## Anionic metabolites in Fusobacterium nucleatum ATCC 25586 cells grown alone in defined medium

The oral anaerobe Fusobacterium nucleatum was grown alone for 6 h in a chemically defined medium in the lower chamber of a Transwell plate, with medium only in the upper insert. Washed cells were extracted in methanol. Negatively charged small molecules, such as organic acids, sugar phosphates and nucleotides, were profiled by capillary electrophoresis time-of-flight mass spectrometry.

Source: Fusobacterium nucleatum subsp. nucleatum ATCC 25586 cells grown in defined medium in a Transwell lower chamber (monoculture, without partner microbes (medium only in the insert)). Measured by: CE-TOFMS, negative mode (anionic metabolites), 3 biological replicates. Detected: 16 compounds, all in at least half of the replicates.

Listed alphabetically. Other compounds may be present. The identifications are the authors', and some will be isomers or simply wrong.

- 2-Hydroxyvaleric acid
- 3-Phenylpropionic acid
- 5-Oxoproline
- ADP
- AMP
- Decanoic acid
- FAD
- FMN
- Glucose 6-phosphate
- Glycerol 3-phosphate
- Hexanoic acid
- Lactic acid
- Lauric acid
- Myristoleic acid
- NAD+
- Octanoic acid

The list includes adenine nucleotides, the flavin cofactors FMN and FAD, and NAD+, alongside glycolytic intermediates such as glucose 6-phosphate. Medium- and long-chain fatty acids and lactate are also present, as well as 3-phenylpropionic acid, which anaerobes can form from phenylalanine. Free fatty acids are also common background signals in this kind of analysis.